**NP_001244301.2 methionine--tRNA ligase, cytoplasmic in Gallus gallus**

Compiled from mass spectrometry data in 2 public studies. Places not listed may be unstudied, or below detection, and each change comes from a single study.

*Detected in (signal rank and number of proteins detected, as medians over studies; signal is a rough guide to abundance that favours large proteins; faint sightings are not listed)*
* DF-1 cells	#870 of 2800 (1 study)
* DF-1 cells (Gallus gallus with Infectious bursal disease virus)	#980 of 2900 (1 study)
* egg tooth	#870 of 1400 (1 study)